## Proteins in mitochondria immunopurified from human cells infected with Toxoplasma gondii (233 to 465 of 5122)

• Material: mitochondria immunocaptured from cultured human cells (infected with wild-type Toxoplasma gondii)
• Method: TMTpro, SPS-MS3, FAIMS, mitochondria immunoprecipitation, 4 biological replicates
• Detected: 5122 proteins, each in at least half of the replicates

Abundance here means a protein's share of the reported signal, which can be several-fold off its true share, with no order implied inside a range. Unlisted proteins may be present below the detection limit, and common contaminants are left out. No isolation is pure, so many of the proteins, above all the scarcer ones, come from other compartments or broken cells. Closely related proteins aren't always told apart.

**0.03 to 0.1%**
• AARS2 [Q5JTZ9]: known location: mitochondrion
• ABCF1 [Q8NE71]: known location: cytoplasm and nucleus
• ACAD9 [Q9H845]: known location: mitochondrion
• AK3 [Q9UIJ7]: known location: mitochondrion
• AKAP1 [Q92667]: known location: mitochondrion
• AKAP12 [Q02952]: known location: cytoplasm and cell cortex
• ALDH2 [P05091]: known location: mitochondrion
• ALMS1 [Q8TCU4]: known location: cytoplasm and cytoskeleton
• APOOL [Q6UXV4]: known location: mitochondrion
• ATAD1 [Q8NBU5]: known location: mitochondrion and peroxisome
• ATP5IF1 [Q9UII2]: known location: mitochondrion
• ATP5PB [P24539]: known location: mitochondrion
• BCAS2 [O75934]: known location: nucleus and nucleolus
• CAT [P04040]: known location: peroxisome
• CCDC47 [Q96A33]: known location: endoplasmic reticulum and rough endoplasmic reticulum membrane
• CCDC51 [Q96ER9]: known location: mitochondrion
• CD44 [P16070]: known location: cell membrane and cell projection
• CEP128 [Q6ZU80]: known location: cytoplasm and cytoskeleton
• CEP350 [Q5VT06]: known location: cytoplasm and cytoskeleton
• CFL1 [P23528]: known location: nucleus and cytoplasm
• CHCHD1 [Q96BP2]: known location: mitochondrion and nucleus
• CHCHD2 [Q9Y6H1]: known location: nucleus and mitochondrion
• CHCHD6 [Q9BRQ6]: known location: mitochondrion
• CLPP [Q16740]: known location: mitochondrion
• CMC1 [Q7Z7K0]: known location: mitochondrion
• CMC4 [P56277]: known location: mitochondrion
• CNP [P09543]: known location: membrane and melanosome
• CNPY2 [Q9Y2B0]: known location: endoplasmic reticulum
• COA3 [Q9Y2R0]: known location: mitochondrion
• COA4 [Q9NYJ1]: known location: mitochondrion
• COA6 [Q5JTJ3]: known location: mitochondrion
• CPT2 [P23786]: known location: mitochondrion
• DAP3 [P51398]: known location: mitochondrion
• DDX27 [Q96GQ7]: known location: nucleus and nucleolus
• DDX41 [Q9UJV9]: known location: nucleus and cytoplasm
• DDX56 [Q9NY93]: known location: nucleus and nucleolus
• DHX30 [Q7L2E3]: known location: cytoplasm and mitochondrion
• DIABLO [Q9NR28]: known location: mitochondrion and cytoplasm
• DLAT [P10515]: known location: mitochondrion
• DNAJA3 [Q96EY1]: known location: mitochondrion and cytoplasm
• DNAJC11 [Q9NVH1]: known location: mitochondrion
• DNAJC15 [Q9Y5T4]: known location: mitochondrion
• DNTTIP2 [Q5QJE6]: known location: nucleus and nucleolus
• EARS2 [Q5JPH6]: known location: mitochondrion
• ECH1 [Q13011]: known location: mitochondrion and peroxisome
• EIF1AX/EIF1AY [P47813]: known location: cytoplasm
• EIF2S1 [P05198]: known location: cytoplasm and stress granule
• EIF2S2 [P20042]: known location: cytoplasm and cytosol
• EIF6 [P56537]: known location: cytoplasm and nucleus
• ENDOG [Q14249]: known location: mitochondrion
• EXD2 [Q9NVH0]: known location: mitochondrion and nucleus
• FDXR [P22570]: known location: mitochondrion
• FGF2 [P09038]: known location: secreted and nucleus
• FIP1L1 [Q6UN15]: known location: nucleus
• FLNA [P21333]: known location: cytoplasm and cell cortex
• G3BP1 [Q13283]: known location: cytoplasm and cytosol
• GADD45GIP1 [Q8TAE8]: known location: mitochondrion and nucleus
• GALNT2 [Q10471]: known location: Golgi and secreted
• GANAB [Q14697]: known location: endoplasmic reticulum and Golgi
• GARS1 [P41250]: known location: cytoplasm and cell projection
• GATD3 [P0DPI2]: known location: mitochondrion
• GATM [P50440]: known location: mitochondrion and cytoplasm
• GFM1 [Q96RP9]: known location: mitochondrion
• GNL2 [Q13823]: known location: nucleus and nucleolus
• GOLGB1 [Q14789]: known location: Golgi
• GPATCH1 [Q9BRR8]
• GPD2 [P43304]: known location: mitochondrion
• GRSF1 [Q12849]: known location: mitochondrion and cytoplasm
• GTF2B [Q00403]: known location: nucleus and chromosome
• H2AC18/H2AC11/H2AC14/… [Q6FI13]: known location: nucleus and chromosome
• H2AC6/H2AC25/H2AC4/… [Q93077]: known location: nucleus and chromosome
• H3C15 [Q71DI3]: known location: nucleus and chromosome
• HADH [Q16836]: known location: mitochondrion
• HARS2 [P49590]: known location: mitochondrion
• HK1 [P19367]: known location: mitochondrion and cytoplasm
• HNRNPL [P14866]: known location: nucleus and nucleoplasm
• HNRNPM [P52272]: known location: nucleus and nucleolus
• HNRNPU [Q00839]: known location: nucleus and chromosome
• HSD17B10 [Q99714]: known location: mitochondrion
• HSDL2 [Q6YN16]: known location: peroxisome and mitochondrion
• IARS2 [Q9NSE4]: known location: mitochondrion
• IDH2 [P48735]: known location: mitochondrion
• IQGAP1 [P46940]: known location: cell membrane and nucleus
• ITGB1 [P05556]: known location: cell membrane and cell projection
• KGD4 [P82909]: known location: mitochondrion
• KIFC1 [Q9BW19]: known location: nucleus and cytoplasm
• KRT18 [P05783]: known location: nucleus and cytoplasm
• LAMB1 [P07942]: known location: secreted and extracellular space
• LMAN1 [P49257]: known location: endoplasmic reticulum and Golgi
• LMNA [P02545]: known location: nucleus and nucleoplasm
• LRPAP1 [P30533]: known location: rough endoplasmic reticulum lumen and endoplasmic reticulum
• LRRC59 [Q96AG4]: known location: microsome membrane and endoplasmic reticulum
• LYRM4 [Q9HD34]: known location: mitochondrion and nucleus
• MANF [P55145]: known location: secreted and endoplasmic reticulum
• MCAT [Q8IVS2]: known location: mitochondrion
• MIA3 [Q5JRA6]: known location: endoplasmic reticulum
• MIX23 [Q4VC31]
• MMAB [Q96EY8]: known location: mitochondrion
• MORF4L2 [Q15014]: known location: nucleus
• MPST [P25325]: known location: cytoplasm and mitochondrion
• MRPL14 [Q6P1L8]: known location: mitochondrion
• MRPL16 [Q9NX20]: known location: mitochondrion
• MRPL17 [Q9NRX2]: known location: mitochondrion
• MRPL30 [Q8TCC3]: known location: mitochondrion
• MRPL33 [O75394]: known location: mitochondrion
• MRPL34 [Q9BQ48]: known location: mitochondrion
• MRPL38 [Q96DV4]: known location: mitochondrion
• MRPL4 [Q9BYD3]: known location: mitochondrion
• MRPL41 [Q8IXM3]: known location: mitochondrion
• MRPL44 [Q9H9J2]: known location: mitochondrion
• MRPL46 [Q9H2W6]: known location: mitochondrion
• MRPL53 [Q96EL3]: known location: mitochondrion
• MRPL57 [Q9BQC6]: known location: mitochondrion
• MRPL58 [Q14197]: known location: mitochondrion
• MRPL9 [Q9BYD2]: known location: mitochondrion
• MRPS11 [P82912]: known location: mitochondrion
• MRPS26 [Q9BYN8]: known location: mitochondrion
• MRPS28 [Q9Y2Q9]: known location: mitochondrion
• MRPS34 [P82930]: known location: mitochondrion
• MRPS35 [P82673]: known location: mitochondrion
• MRPS9 [P82933]: known location: mitochondrion
• MTCL1 [Q9Y4B5]: known location: lateral cell membrane and apical cell membrane
• MTDH [Q86UE4]: known location: endoplasmic reticulum and nucleus
• MYL6 [P60660]
• NAT10 [Q9H0A0]: known location: nucleus and nucleolus
• NDUFA10 [O95299]: known location: mitochondrion
• NDUFA4 [O00483]: known location: mitochondrion
• NDUFA5 [Q16718]: known location: mitochondrion
• NDUFA7 [O95182]: known location: mitochondrion
• NDUFAF4 [Q9P032]: known location: mitochondrion and membrane
• NDUFB11 [Q9NX14]: known location: mitochondrion
• NDUFB9 [Q9Y6M9]: known location: mitochondrion
• NDUFS3 [O75489]: known location: mitochondrion
• NDUFS8 [O00217]: known location: mitochondrion
• NDUFV2 [P19404]: known location: mitochondrion
• NFS1 [Q9Y697]: known location: mitochondrion and cytoplasm
• NME2/NME2P1 [P22392]: known location: cytoplasm and cell projection
• NOL12 [Q9UGY1]: known location: nucleus and nucleolus
• NONO [Q15233]: known location: nucleus and nucleolus
• NOP14 [P78316]: known location: nucleus and nucleolus
• NOP16 [Q9Y3C1]: known location: nucleus and nucleolus
• NPM1 [P06748]: known location: nucleus and nucleolus
• NSUN5 [Q96P11]: known location: nucleus and nucleolus
• NUCB1 [Q02818]: known location: Golgi and cytoplasm
• NUDT9 [Q9BW91]: known location: mitochondrion
• NUSAP1 [Q9BXS6]: known location: cytoplasm and nucleus
• OAT [P04181]: known location: mitochondrion
• ODF2 [Q5BJF6]: known location: cytoplasm and cytoskeleton
• OGDH [Q02218]: known location: mitochondrion and nucleus
• PAM16 [Q9Y3D7]: known location: mitochondrion
• PCK2 [Q16822]: known location: mitochondrion
• PCM1 [Q15154]: known location: cytoplasm and cytoskeleton
• PCNT [O95613]: known location: cytoplasm and cytoskeleton
• PGRMC1 [O00264]: known location: microsome membrane and smooth endoplasmic reticulum membrane
• PITRM1 [Q5JRX3]: known location: mitochondrion
• PKM [P14618]: known location: cytoplasm and nucleus
• PMPCB [O75439]: known location: mitochondrion
• PPIB [P23284]: known location: virion and endoplasmic reticulum
• PRKAR2A [P13861]: known location: cytoplasm and cell membrane
• PRP4K [Q13523]: known location: nucleus and chromosome
• PRPF31 [Q8WWY3]: known location: nucleus and cajal body
• PSIP1 [O75475]: known location: nucleus
• PTCD3 [Q96EY7]: known location: mitochondrion
• PYCR1 [P32322]: known location: mitochondrion
• RAB11B/RAB11A [Q15907]: known location: recycling endosome membrane and cytoplasmic vesicle
• RAB11FIP1 [Q6WKZ4]: known location: recycling endosome and cytoplasmic vesicle
• RBM39 [Q14498]: known location: nucleus
• RBMX [P38159]: known location: nucleus
• RCN1 [Q15293]: known location: endoplasmic reticulum
• RP9 [Q8TA86]: known location: nucleus
• RPL13 [P26373]: known location: cytoplasm
• RPL17 [P18621]: known location: cytoplasm
• RPL22 [P35268]: known location: cytoplasm
• RPL22L1 [Q6P5R6]
• RPL30 [P62888]: known location: cytoplasm
• RPL4 [P36578]: known location: cytoplasm
• RPN1 [P04843]: known location: endoplasmic reticulum and melanosome
• RPS11 [P62280]: known location: cytoplasm and nucleus
• RPS12 [P25398]: known location: cytoplasm and nucleus
• RPS16 [P62249]: known location: cytoplasm and nucleus
• RPS20 [P60866]: known location: cytoplasm
• RPS27 [P42677]: known location: cytoplasm and nucleus
• RPS28 [P62857]: known location: cytoplasm and cytosol
• RPS3 [P23396]: known location: cytoplasm and nucleus
• RPS3A [P61247]: known location: cytoplasm and nucleus
• RRP36 [Q96EU6]: known location: nucleus and nucleolus
• RTN4IP1 [Q8WWV3]: known location: mitochondrion
• SCAF11 [Q99590]: known location: nucleus
• SDHB [P21912]: known location: mitochondrion
• SFXN3 [Q9BWM7]: known location: mitochondrion
• SLC25A11 [Q02978]: known location: mitochondrion
• SLC25A13 [Q9UJS0]: known location: mitochondrion
• SLC25A6 [P12236]: known location: mitochondrion and membrane
• SOD2 [P04179]: known location: mitochondrion
• SON [P18583]: known location: nucleus
• SRP14 [P37108]: known location: cytoplasm
• SRP9 [P49458]: known location: cytoplasm
• SRRM1 [Q8IYB3]: known location: nucleus
• SUCLA2 [Q9P2R7]: known location: mitochondrion
• SUCLG1 [P53597]: known location: mitochondrion
• TARS2 [Q9BW92]: known location: mitochondrion
• TGGT1_209910 [A0A125YMF4] from Toxoplasma gondii
• TGGT1_214080 [A0A125YQJ5] from Toxoplasma gondii
• TGGT1_217680 [S7V1J5] from Toxoplasma gondii
• TGGT1_228170 [S7UX86] from Toxoplasma gondii
• TGGT1_229010 [S7WIC1] from Toxoplasma gondii
• TGGT1_231140 [S7V273] from Toxoplasma gondii
• TGGT1_233460 [A0A125YG48] from Toxoplasma gondii
• TGGT1_239740 [A0A125YJW1] from Toxoplasma gondii
• TGGT1_254720 [A0A125YYI5] from Toxoplasma gondii
• TGGT1_267400 [A0A125YTP3] from Toxoplasma gondii
• TGGT1_275440 [S7UQL8] from Toxoplasma gondii
• TGGT1_300190 [A0A125YTT2] from Toxoplasma gondii
• TGGT1_308090 [A0A125YX85] from Toxoplasma gondii
• TGGT1_310270 [S7W171] from Toxoplasma gondii
• TGGT1_311720 [A0A125YJG4] from Toxoplasma gondii
• TGGT1_410360 [S7ULN4] from Toxoplasma gondii
• TIMM13 [Q9Y5L4]: known location: mitochondrion
• TMA16 [Q96EY4]: known location: nucleus
• TMED10 [P49755]: known location: endoplasmic reticulum and Golgi
• TMPO [P42166]: known location: nucleus and chromosome
• TMX1 [Q9H3N1]: known location: endoplasmic reticulum and mitochondrion
• TRIP11 [Q15643]: known location: Golgi and cytoplasm
• TRMT10C [Q7L0Y3]: known location: mitochondrion
• TSFM [P43897]: known location: mitochondrion
• TUBB4B [P68371]: known location: cytoplasm and cytoskeleton
• TXNDC5 [Q8NBS9]: known location: endoplasmic reticulum
• UIMC1 [Q96RL1]: known location: nucleus
• UPF3B [Q9BZI7]: known location: nucleus and cytoplasm
• UQCRFS1/UQCRFS1P1 [P47985]: known location: mitochondrion
• UTP3 [Q9NQZ2]: known location: nucleus and nucleolus
• ZFP91 [Q96JP5]: known location: nucleus
• ZNF593 [O00488]: known location: nucleus and nucleolus